# Rattus norvegicus LOC681410, Heterogeneous nuclear ribonucleoprotein A0

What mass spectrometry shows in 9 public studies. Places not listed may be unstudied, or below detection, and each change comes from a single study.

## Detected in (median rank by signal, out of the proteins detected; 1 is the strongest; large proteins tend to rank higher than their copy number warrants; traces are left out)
* thymus	rank 280 of 3800 (1 study)
* PC12 cells	rank 330 of 3600 (1 study)
* C6 cells	rank 280 of 770 (1 study)
* astrocytes	rank 400 of 780 (1 study)
* colon	rank 630 of 1800 (1 study)
* liver microtissues	rank 510 of 880 (1 study)
* neurointermediate lobe of pituitary	rank 2200 of 7400 (2 studies, 1800 to 2600)
* heart left ventricle	rank 1800 of 3400 (1 study)
* heart primordium	rank 2700 of 7200 (1 study)
* primitive heart tube	rank 3600 of 7100 (1 study)